# GPI2, Phosphatidylinositol N-acetylglucosaminyltransferase GPI2 subunit in Saccharomyces cerevisiae

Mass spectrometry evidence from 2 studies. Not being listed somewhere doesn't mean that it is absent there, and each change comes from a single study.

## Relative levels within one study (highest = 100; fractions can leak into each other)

- fractions of cultured cells: ER membranes, Rtn1 immunoisolation 100, carbonate-washed membranes 18, crude membranes 8, whole 4

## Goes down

- Saccharomyces cerevisiae chemostat cultures at dilution rate 0.2 per hour; nitrogen limitation (C/N 30) vs carbon limitation: 2.5-fold (n=2)
- Saccharomyces cerevisiae chemostat cultures at dilution rate 0.2 per hour; nitrogen limitation (C/N 50) vs carbon limitation: 8.3-fold (n=2)
- Saccharomyces cerevisiae chemostat cultures at dilution rate 0.2 per hour; nitrogen limitation (C/N 115) vs carbon limitation: 12-fold (n=2)